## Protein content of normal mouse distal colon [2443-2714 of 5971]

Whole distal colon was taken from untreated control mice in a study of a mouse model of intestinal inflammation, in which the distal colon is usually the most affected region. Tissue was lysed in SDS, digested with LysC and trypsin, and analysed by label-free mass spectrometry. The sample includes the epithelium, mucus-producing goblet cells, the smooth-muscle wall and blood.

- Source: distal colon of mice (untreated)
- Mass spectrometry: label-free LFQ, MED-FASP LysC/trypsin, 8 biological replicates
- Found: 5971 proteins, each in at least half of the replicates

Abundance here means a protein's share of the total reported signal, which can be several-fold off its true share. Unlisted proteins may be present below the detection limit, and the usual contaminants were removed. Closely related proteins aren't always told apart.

2443. Kpna4 (Importin subunit alpha-3) [O35343]	40 ppm
2444. Nub1 (NEDD8 ultimate buster 1) [P54729]	40 ppm
2445. Plbd2 (Putative phospholipase B-like 2) [Q3TCN2]	40 ppm
2446. Exoc2 (Exocyst complex component 2) [Q9D4H1]	40 ppm
2447. Arhgap27 (Rho GTPase-activating protein 27) [A2AB59]	40 ppm
2448. Defa22/Defa21 (Alpha-defensin 22) [Q8C1N8]	40 ppm
2449. Exoc8 (Exocyst complex component 8) [Q6PGF7]	40 ppm
2450. Timm17b (Mitochondrial import inner membrane translocase subunit Tim17-B) [Q9Z0V7]	40 ppm
2451. Eif2b1 (Translation initiation factor eIF2B subunit alpha) [Q99LC8]	40 ppm
2452. Csnk1d (Casein kinase I isoform delta) [Q9DC28]	40 ppm
2453. Prph (Peripherin) [P15331]	40 ppm
2454. Dynll2 (Dynein light chain 2, cytoplasmic) [Q9D0M5]	39 ppm
2455. Syngr2 (Synaptogyrin-2) [O55101]	39 ppm
2456. Svil (Supervillin) [Q8K4L3]	39 ppm
2457. Brox (BRO1 domain-containing protein BROX) [Q8K2Q7]	39 ppm
2458. Gm20441 (glutathione transferase) [G3UYJ7]	39 ppm
2459. Abi3bp (ABI family member 3 binding protein) [A0A338P6S8]	39 ppm
2460. Hspbp1 (Hsp70-binding protein 1) [Q99P31]	39 ppm
2461. Sigirr (Single Ig IL-1-related receptor) [Q9JLZ8]	39 ppm
2462. Gng5 (Guanine nucleotide-binding protein G(I)/G(S)/G(O) subunit gamma-5) [Q80SZ7]	39 ppm
2463. Fip1l1 (Pre-mRNA 3'-end-processing factor FIP1) [Q9D824]	39 ppm
2464. Ube3a (Ubiquitin-protein ligase E3A) [O08759]	39 ppm
2465. Guk1 (Guanylate kinase) [E9Q7K1]	39 ppm
2466. Setd3 (Actin-histidine N-methyltransferase) [Q91WC0]	39 ppm
2467. Dynlrb1 (Dynein light chain roadblock-type 1) [P62627]	39 ppm
2468. Rab35 (Ras-related protein Rab-35) [Q6PHN9]	39 ppm
2469. Ifitm3 (Interferon-induced transmembrane protein 3) [Q9CQW9]	39 ppm
2470. Ufm1 (Ubiquitin-fold modifier 1) [P61961]	39 ppm
2471. Mtnd1 (NADH-ubiquinone oxidoreductase chain 1) [P03888]	39 ppm
2472. Calb2 (Calretinin) [Q08331]	39 ppm
2473. Dpy30 (Protein dpy-30 homolog) [Q99LT0]	39 ppm
2474. Ndufv3 (NADH:ubiquinone oxidoreductase core subunit V3) [Q3U422]	39 ppm
2475. Sh3glb1 (Endophilin-B1) [Q9JK48]	39 ppm
2476. Dnttip2 (Deoxynucleotidyltransferase terminal-interacting protein 2) [Q8R2M2]	39 ppm
2477. Cers2 (Ceramide synthase 2) [Q924Z4]	39 ppm
2478. Macrod1 (ADP-ribose glycohydrolase MACROD1) [Q922B1]	39 ppm
2479. Agl (Glycogen debranching enzyme) [F8VPN4]	39 ppm
2480. Selenof (Selenoprotein F) [Q9ERR7]	39 ppm
2481. Galns (N-acetylgalactosamine-6-sulfatase) [Q571E4]	39 ppm
2482. Prkca (Protein kinase C) [Q4VA93]	39 ppm
2483. Smdt1 (Essential MCU regulator, mitochondrial) [Q9DB10]	39 ppm
2484. Synpo (Synaptopodin) [Q8CC35]	39 ppm
2485. Mrps26 (Small ribosomal subunit protein mS26) [Q80ZS3]	39 ppm
2486. Mgat4a (Alpha-1,3-mannosyl-glycoprotein 4-beta-N-acetylglucosaminyltransferase A) [Q812G0]	38 ppm
2487. Wdr13 (WD repeat-containing protein 13) [Q91V09]	38 ppm
2488. Snx4 (Sorting nexin-4) [Q91YJ2]	38 ppm
2489. H2-Aa (H-2 class II histocompatibility antigen, A-B alpha chain) [P14434]	38 ppm
2490. Vamp3 (Vesicle-associated membrane protein 3) [P63024]	38 ppm
2491. Kcmf1 (E3 ubiquitin-protein ligase KCMF1) [Q80UY2]	38 ppm
2492. Ppan (Suppressor of SWI4 1 homolog) [Q91YU8]	38 ppm
2493. Pik3r4 (Phosphoinositide 3-kinase regulatory subunit 4) [Q8VD65]	38 ppm
2494. Map2k3 (Dual specificity mitogen-activated protein kinase kinase 3) [O09110]	38 ppm
2495. Thumpd1 (THUMP domain-containing protein 1) [Q99J36]	38 ppm
2496. Chkb (Choline/ethanolamine kinase) [O55229]	38 ppm
2497. Anks4b (Ankyrin repeat and SAM domain-containing protein 4B) [Q8K3X6]	38 ppm
2498. Naaladl1 (Aminopeptidase NAALADL1) [Q7M758]	38 ppm
2499. Gphn (Gephyrin) [Q8BUV3]	38 ppm
2500. Poldip2 (Polymerase delta-interacting protein 2) [Q91VA6]	38 ppm
2501. Uba6 (Ubiquitin-like modifier-activating enzyme 6) [Q8C7R4]	38 ppm
2502. Prps2 (Ribose-phosphate pyrophosphokinase 2) [Q9CS42]	38 ppm
2503. Farp1 (FERM, ARHGEF and pleckstrin domain-containing protein 1) [F8VPU2]	38 ppm
2504. Rbm15 (RNA-binding protein 15) [Q0VBL3]	38 ppm
2505. Akr1e2 (1,5-anhydro-D-fructose reductase) [Q9DCT1]	38 ppm
2506. Nudt16 (U8 snoRNA-decapping enzyme) [Q6P3D0]	38 ppm
2507. Hectd1 (E3 ubiquitin-protein ligase HECTD1) [Q69ZR2]	38 ppm
2508. Pkp1 (Plakophilin-1) [P97350]	38 ppm
2509. Slc35b2 (Adenosine 3'-phospho 5'-phosphosulfate transporter 1) [Q91ZN5]	38 ppm
2510. Arhgef10l (Rho guanine nucleotide exchange factor 10-like protein) [A2AWP8]	38 ppm
2511. Dpm3 (Dolichol-phosphate mannosyltransferase subunit 3) [Q9D1Q4]	38 ppm
2512. Arpin (Arpin) [Q9D0A3]	38 ppm
2513. Agpat4 (1-acyl-sn-glycerol-3-phosphate acyltransferase delta) [Q8K4X7]	38 ppm
2514. Ncam1 (Neural cell adhesion molecule 1) [P13595]	38 ppm
2515. Spryd4 (SPRY domain-containing protein 4) [Q91WK1]	38 ppm
2516. Alcam (CD166 antigen) [Q61490]	38 ppm
2517. Rela (Transcription factor p65) [Q04207]	38 ppm
2518. Mvd (Diphosphomevalonate decarboxylase) [Q99JF5]	37 ppm
2519. Sco2 (Protein SCO2 homolog, mitochondrial) [Q8VCL2]	37 ppm
2520. Rab32 (Ras-related protein Rab-32) [Q9CZE3]	37 ppm
2521. Ubr5 (E3 ubiquitin-protein ligase UBR5) [Q80TP3]	37 ppm
2522. Brcc3 (Lys-63-specific deubiquitinase BRCC36) [P46737]	37 ppm
2523. Cyp4f14 (Leukotriene-B4 omega-hydroxylase 3) [Q9EP75]	37 ppm
2524. Glyr1 (Cytokine-like nuclear factor N-PAC) [Q922P9]	37 ppm
2525. Lpcat2 (Lysophosphatidylcholine acyltransferase 2) [Q8BYI6]	37 ppm
2526. Stk39 (STE20/SPS1-related proline-alanine-rich protein kinase) [Q9Z1W9]	37 ppm
2527. Sin3a (Paired amphipathic helix protein Sin3a) [Q60520]	37 ppm
2528. Atp5mj (ATP synthase F(0) complex subunit j, mitochondrial) [P56379]	37 ppm, seen in 7 of 8
2529. Taok3 (Serine/threonine-protein kinase TAO3) [Q8BYC6]	37 ppm
2530. Ca9 (Carbonic anhydrase 9) [Q8VHB5]	37 ppm
2531. Erlin1 (Erlin-1) [Q91X78]	37 ppm
2532. Lpcat3 (Lysophospholipid acyltransferase 5) [Q91V01]	37 ppm
2533. Cdc42bpg (Serine/threonine-protein kinase MRCK gamma) [Q80UW5]	37 ppm
2534. Acap2 (Arf-GAP with coiled-coil, ANK repeat and PH domain-containing protein 2) [Q6ZQK5]	37 ppm
2535. Cul4a (Cullin-4A) [Q3TCH7]	37 ppm
2536. Slc5a1 (Sodium/glucose cotransporter 1) [Q8C3K6]	37 ppm
2537. Nxf1 (Nuclear RNA export factor 1) [Q99JX7]	37 ppm
2538. Cybc1 (Cytochrome b-245 chaperone 1) [Q3TYS2]	37 ppm
2539. Mesd (LRP chaperone MESD) [Q9ERE7]	37 ppm
2540. Thumpd3 (tRNA (guanine(6)-N(2))-methyltransferase THUMP3) [P97770]	37 ppm
2541. Ascc3 (Activating signal cointegrator 1 complex subunit 3) [E9PZJ8]	37 ppm
2542. Stx8 (Syntaxin-8) [O88983]	37 ppm
2543. Stag2 (Cohesin subunit SA-2) [O35638]	37 ppm
2544. Pld1 (Phospholipase D1) [Q9Z280]	37 ppm
2545. Reg4 (Regenerating islet-derived protein 4) [Q9D8G5]	37 ppm
2546. Mrps31 (Small ribosomal subunit protein mS31) [Q61733]	37 ppm
2547. Gpaa1 (GPI-anchor transamidase component GPAA1) [Q9WTK3]	37 ppm
2548. Ifih1 (Interferon-induced helicase C domain-containing protein 1) [Q8R5F7]	37 ppm
2549. Spink1 (Serine protease inhibitor Kazal-type 1) [P09036]	37 ppm
2550. Itga7 (Integrin alpha-7) [Q61738]	37 ppm
2551. Rab3gap2 (Rab3 GTPase-activating protein non-catalytic subunit) [Q8BMG7]	37 ppm
2552. Crkl (Crk-like protein) [P47941]	37 ppm
2553. Tns2 (Tensin-2) [Q8CGB6]	36 ppm
2554. Gtf3c1 (General transcription factor 3C polypeptide 1) [Q8K284]	36 ppm
2555. Tomm34 (Mitochondrial import receptor subunit TOM34) [Q9CYG7]	36 ppm
2556. Cpe (Carboxypeptidase E) [Q00493]	36 ppm
2557. Oga (Protein O-GlcNAcase) [Q9EQQ9]	36 ppm
2558. Tap2 (Antigen peptide transporter 2) [P36371]	36 ppm
2559. Pnpla6 (Patatin-like phospholipase domain-containing protein 6) [Q3TRM4]	36 ppm
2560. Rdh13 (Retinol dehydrogenase 13) [Q8CEE7]	36 ppm
2561. Prkab1 (5'-AMP-activated protein kinase subunit beta-1) [Q9R078]	36 ppm
2562. Tor1aip1 (Torsin-1A-interacting protein 1) [Q921T2]	36 ppm
2563. B2m (Beta-2-microglobulin) [P01887]	36 ppm
2564. Trappc12 (Trafficking protein particle complex subunit 12) [Q8K2L8]	36 ppm
2565. Mrc1 (Macrophage mannose receptor 1) [Q61830]	36 ppm
2566. Ifi30 (Gamma-interferon-inducible lysosomal thiol reductase) [Q9ESY9]	36 ppm
2567. Adgrg7 (Adhesion G-protein coupled receptor G7) [Q8BM96]	36 ppm
2568. Pdk2 ([Pyruvate dehydrogenase (acetyl-transferring)] kinase isozyme 2, mitochondrial) [Q9JK42]	36 ppm
2569. Rock1 (Rho-associated protein kinase 1) [P70335]	36 ppm
2570. Ccdc9 (Coiled-coil domain-containing protein 9) [Q8VC31]	36 ppm
2571. Gigyf2 (GRB10-interacting GYF protein 2) [Q6Y7W8]	36 ppm
2572. Sirt2 (NAD-dependent protein deacetylase sirtuin-2) [Q8VDQ8]	36 ppm
2573. Dhrs7 (Dehydrogenase/reductase SDR family member 7) [Q9CXR1]	36 ppm
2574. Hnrnph3 (Heterogeneous nuclear ribonucleoprotein H3) [D3Z3N4]	36 ppm
2575. Mocs3 (Adenylyltransferase and sulfurtransferase MOCS3) [A2BDX3]	36 ppm
2576. Cfl2 (Cofilin-2) [P45591]	36 ppm
2577. Plekha5 (Pleckstrin homology domain containing, family A member 5) [E9Q6H8]	36 ppm
2578. Rcn3 (Reticulocalbin-3) [Q8BH97]	36 ppm
2579. Plvap (Plasmalemma vesicle-associated protein) [Q91VC4]	36 ppm
2580. Pds5b (Sister chromatid cohesion protein PDS5 homolog B) [Q4VA53]	36 ppm
2581. Fgg (Fibrinogen gamma chain) [Q8VCM7]	36 ppm
2582. Mrps23 (Small ribosomal subunit protein mS23) [Q8VE22]	36 ppm
2583. Echdc1 (Ethylmalonyl-CoA decarboxylase) [Q9D9V3]	36 ppm
2584. Pde5a (cGMP-specific 3',5'-cyclic phosphodiesterase) [Q8CG03]	36 ppm
2585. Lamtor3 (Ragulator complex protein LAMTOR3) [O88653]	35 ppm
2586. Larp4b (La-related protein 4B) [Q6A0A2]	35 ppm
2587. Arap1 (Arf-GAP with Rho-GAP domain, ANK repeat and PH domain-containing protein 1) [Q4LDD4]	35 ppm
2588. Fads2 (Acyl-CoA 6-desaturase) [Q9Z0R9]	35 ppm
2589. Mgll (Monoglyceride lipase) [O35678]	35 ppm
2590. Hook1 (Protein Hook homolog 1) [Q8BIL5]	35 ppm
2591. Mrpl45 (Large ribosomal subunit protein mL45) [Q9D0Q7]	35 ppm
2592. Edf1 (Endothelial differentiation-related factor 1) [Q9JMG1]	35 ppm
2593. Araf (Serine/threonine-protein kinase A-Raf) [P04627]	35 ppm
2594. Slc67a1 (Solute carrier family 22 member 18) [Q78KK3]	35 ppm
2595. Nudt2 (Bis(5'-nucleosyl)-tetraphosphatase [asymmetrical]) [P56380]	35 ppm
2596. Lzic (Protein LZIC) [Q8K3C3]	35 ppm
2597. Mrpl19 (Large ribosomal subunit protein bL19m) [Q9D338]	35 ppm
2598. Wdr82 (WD repeat-containing protein 82) [Q8BFQ4]	35 ppm
2599. Helz2 (3'-5' exoribonuclease HELZ2) [E9QAM5]	35 ppm
2600. Herc1 (HECT-type E3 ubiquitin transferase) [E9PZP8]	35 ppm
2601. Cdh13 (Cadherin-13) [Q9WTR5]	35 ppm
2602. Stx12 (Syntaxin-12) [Q9ER00]	35 ppm
2603. Trip11 (Thyroid hormone receptor interactor 11) [E9Q512]	35 ppm
2604. Ints5 (Integrator complex subunit 5) [Q8CHT3]	35 ppm
2605. Enpep (Glutamyl aminopeptidase) [P16406]	35 ppm
2606. Pllp (Plasmolipin) [Q9DCU2]	35 ppm
2607. Ahctf1 (Protein ELYS) [Q8CJF7]	35 ppm
2608. Trim16 (Tripartite motif-containing protein 16) [Q99PP9]	35 ppm
2609. Mrpl23 (Large ribosomal subunit protein uL23m) [O35972]	35 ppm
2610. Aarsd1 (Alanyl-tRNA editing protein Aarsd1) [Q3THG9]	35 ppm
2611. Rigi (Antiviral innate immune response receptor RIG-I) [Q6Q899]	35 ppm
2612. Fbxl8 (F-box/LRR-repeat protein 8) [Q8CIG9]	35 ppm
2613. Tcof1 (Treacle protein) [O08784]	35 ppm
2614. Fermt3 (Fermitin family homolog 3) [Q8K1B8]	35 ppm
2615. Tmem126a (Transmembrane protein 126A) [Q9D8Y1]	35 ppm
2616. Cdhr5 (Cadherin-related family member 5) [Q8VHF2]	35 ppm
2617. Ivns1abp (Influenza virus NS1A-binding protein homolog) [Q920Q8]	35 ppm
2618. Cyp4f16 (Cytochrome P450 CYP4F16) [Q99N17]	35 ppm
2619. Paox (Peroxisomal N(1)-acetyl-spermine/spermidine oxidase) [Q8C0L6]	35 ppm
2620. Fmo5 (Flavin-containing monooxygenase 5) [P97872]	35 ppm
2621. Gatd1 (Glutamine amidotransferase-like class 1 domain-containing protein 1) [Q8BFQ8]	35 ppm
2622. Nsa2 (Ribosome biogenesis protein NSA2 homolog) [Q9CR47]	35 ppm, seen in 7 of 8
2623. Ctsh (Pro-cathepsin H) [P49935]	35 ppm
2624. Parp12 (Protein mono-ADP-ribosyltransferase PARP12) [Q8BZ20]	35 ppm
2625. Ddt (D-dopachrome decarboxylase) [O35215]	35 ppm
2626. Fam114a2 (Protein FAM114A2) [Q8VE88]	35 ppm
2627. Ctsz (Cathepsin Z) [Q9WUU7]	35 ppm
2628. Arhgap5 (Rho GTPase-activating protein 5) [P97393]	35 ppm
2629. Colgalt1 (Procollagen galactosyltransferase 1) [Q8K297]	34 ppm
2630. Tsnax (Translin-associated protein X) [Q9QZE7]	34 ppm
2631. Casd1 (N-acetylneuraminate (7)9-O-acetyltransferase) [Q7TN73]	34 ppm
2632. Tap1 (Antigen peptide transporter 1) [P21958]	34 ppm
2633. Pcmt1 (Protein-L-isoaspartate(D-aspartate) O-methyltransferase) [P23506]	34 ppm
2634. Ada (Adenosine deaminase) [P03958]	34 ppm
2635. Klc1 (Kinesin light chain 1) [O88447]	34 ppm
2636. Fxr2 (RNA-binding protein FXR2) [Q9WVR4]	34 ppm
2637. Selenos (Selenoprotein S) [Q9BCZ4]	34 ppm
2638. Uba5 (Ubiquitin-like modifier-activating enzyme 5) [Q8VE47]	34 ppm
2639. Arl6ip1 (ADP-ribosylation factor-like protein 6-interacting protein 1) [Q9JKW0]	34 ppm
2640. Scyl1 (N-terminal kinase-like protein) [Q9EQC5]	34 ppm
2641. Itsn1 (Intersectin-1) [Q9Z0R4]	34 ppm
2642. Mgat1 (Alpha-1,3-mannosyl-glycoprotein 2-beta-N-acetylglucosaminyltransferase) [P27808]	34 ppm
2643. Cbr4 (3-oxoacyl-[acyl-carrier-protein] reductase) [Q91VT4]	34 ppm
2644. Dctn4 (Dynactin subunit 4) [Q8CBY8]	34 ppm
2645. Xrcc6 (X-ray repair cross-complementing protein 6) [P23475]	34 ppm
2646. Pcnp (PEST proteolytic signal-containing nuclear protein) [Q6P8I4]	34 ppm
2647. Cwc22 (Pre-mRNA-splicing factor CWC22 homolog) [Q8C5N3]	34 ppm
2648. Cyp2d22 (Cytochrome P450) [Q9JKY7]	34 ppm
2649. Ppp1cc (Serine/threonine-protein phosphatase PP1-gamma catalytic subunit) [P63087]	34 ppm
2650. Sdr39u1 (Epimerase family protein SDR39U1) [Q5M8N4]	34 ppm
2651. Itm2b (Integral membrane protein 2B) [O89051]	34 ppm
2652. Tram1 (Translocating chain-associated membrane protein 1) [Q91V04]	34 ppm
2653. Ngly1 (Peptide-N(4)-(N-acetyl-beta-glucosaminyl)asparagine amidase) [Q9JI78]	34 ppm
2654. Mfap5 (Microfibrillar-associated protein 5) [Q9QZJ6]	34 ppm
2655. Tial1 (Nucleolysin TIAR) [P70318]	34 ppm
2656. Sema4g (Semaphorin-4G) [Q9WUH7]	34 ppm
2657. Ifi47 (GTP-binding protein) [Q61635]	34 ppm
2658. Itih5 (Inter-alpha-trypsin inhibitor heavy chain H5) [Q8BJD1]	34 ppm
2659. Nae1 (NEDD8-activating enzyme E1 regulatory subunit) [Q8VBW6]	34 ppm
2660. Carm1 (Histone-arginine methyltransferase CARM1) [Q9WVG6]	34 ppm
2661. Pakap (PALM2-AKAP2 fusion protein) [O54931]	34 ppm
2662. Smc2 (Structural maintenance of chromosomes protein 2) [Q8CG48]	34 ppm
2663. Fblim1 (Filamin-binding LIM protein 1) [Q71FD7]	34 ppm
2664. Pm20d1 (N-fatty-acyl-amino acid synthase/hydrolase PM20D1) [Q8C165]	34 ppm
2665. Abcb10 (ATP-binding cassette sub-family B member 10, mitochondrial) [Q9JI39]	34 ppm
2666. Taf15 (TAF15 RNA polymerase II, TATA box binding protein (TBP)-associated factor) [Q8BQ46]	34 ppm
2667. Glod5 (Glyoxalase domain-containing protein 5) [Q9D8I3]	34 ppm
2668. Opa3 (Optic atrophy 3 protein homolog) [Q505D7]	34 ppm
2669. Bag3 (BAG family molecular chaperone regulator 3) [Q9JLV1]	34 ppm
2670. Vps35l (VPS35 endosomal protein-sorting factor-like) [Q8BWQ6]	34 ppm
2671. Vkorc1l1 (Vitamin K epoxide reductase complex subunit 1-like protein 1) [Q6TEK5]	33 ppm
2672. Micos13 (MICOS complex subunit MIC13) [Q8R404]	33 ppm
2673. Rbm42 (RNA-binding protein 42) [Q91V81]	33 ppm
2674. Rp2 (Protein XRP2) [Q9EPK2]	33 ppm
2675. Uaca (Uveal autoantigen with coiled-coil domains and ankyrin repeats) [Q8CGB3]	33 ppm
2676. Slc25a22 (Mitochondrial glutamate carrier 1) [Q9D6M3]	33 ppm
2677. Cd82 (CD82 antigen) [P40237]	33 ppm
2678. Vars2 (Valine--tRNA ligase, mitochondrial) [Q3U2A8]	33 ppm
2679. Galnt6 (Polypeptide N-acetylgalactosaminyltransferase 6) [Q8C7U7]	33 ppm
2680. Mrpl17 (Large ribosomal subunit protein bL17m) [Q9D8P4]	33 ppm
2681. Cmtm4 (CKLF-like MARVEL transmembrane domain-containing protein 4) [Q8CJ61]	33 ppm
2682. Dusp3 (Dual specificity protein phosphatase 3) [Q9D7X3]	33 ppm
2683. Irf3 (Interferon regulatory factor 3) [P70671]	33 ppm
2684. Snrpb2 (U2 small nuclear ribonucleoprotein B'') [Q9CQI7]	33 ppm
2685. Trabd (TraB domain-containing protein) [Q99JY4]	33 ppm
2686. Zbtb7a (Zinc finger and BTB domain-containing protein 7A) [O88939]	33 ppm
2687. Sbf1 (Myotubularin-related protein 5) [Q6ZPE2]	33 ppm
2688. Eny2 (Transcription and mRNA export factor ENY2) [Q9JIX0]	33 ppm
2689. Hmbs (Porphobilinogen deaminase) [P22907]	33 ppm
2690. Zdhhc13 (Palmitoyltransferase ZDHHC13) [Q9CWU2]	33 ppm
2691. Sgta (Small glutamine-rich tetratricopeptide repeat-containing protein alpha) [Q8BJU0]	33 ppm
2692. Tnfaip8 (Tumor necrosis factor alpha-induced protein 8) [Q921Z5]	33 ppm
2693. Cdk5rap3 (CDK5 regulatory subunit-associated protein 3) [Q99LM2]	33 ppm
2694. Prpf31 (U4/U6 small nuclear ribonucleoprotein Prp31) [Q8CCF0]	33 ppm
2695. Gsdme (Gasdermin-E) [Q9Z2D3]	33 ppm
2696. Ppp1r12b (Protein phosphatase 1 regulatory subunit 12B) [Q8BG95]	33 ppm
2697. Bles03 (UPF0696 protein C11orf68 homolog) [Q8VD62]	33 ppm
2698. Zc3h18 (Zinc finger CCCH domain-containing protein 18) [Q0P678]	33 ppm
2699. Sephs2 (Selenide, water dikinase 2) [P97364]	33 ppm
2700. Cd81 (CD81 antigen) [P35762]	33 ppm
2701. Jpt1 (Jupiter microtubule associated homolog 1) [P97825]	33 ppm
2702. Trnt1 (CCA tRNA nucleotidyltransferase 1, mitochondrial) [Q8K1J6]	33 ppm
2703. Col4a1 (Collagen alpha-1(IV) chain) [P02463]	33 ppm
2704. Xab2 (Pre-mRNA-splicing factor SYF1) [Q9DCD2]	33 ppm
2705. Rnmt (mRNA cap guanine-N(7) methyltransferase) [Q9D0L8]	33 ppm
2706. Spint1 (Kunitz-type protease inhibitor 1) [Q9R097]	33 ppm
2707. Cbx1 (Chromobox protein homolog 1) [P83917]	33 ppm
2708. Lyn (Tyrosine-protein kinase Lyn) [P25911]	33 ppm
2709. Nbas (Neuroblastoma amplified sequence) [E9Q411]	33 ppm
2710. Anxa8 (Annexin A8) [O35640]	33 ppm
2711. Stx5 (Syntaxin-5) [Q8K1E0]	33 ppm
2712. Nat10 (RNA cytidine acetyltransferase) [Q8K224]	33 ppm
2713. Ptpn11 (Tyrosine-protein phosphatase non-receptor type 11) [P35235]	33 ppm
2714. Oxsm (3-oxoacyl-[acyl-carrier-protein] synthase, mitochondrial) [Q9D404]	33 ppm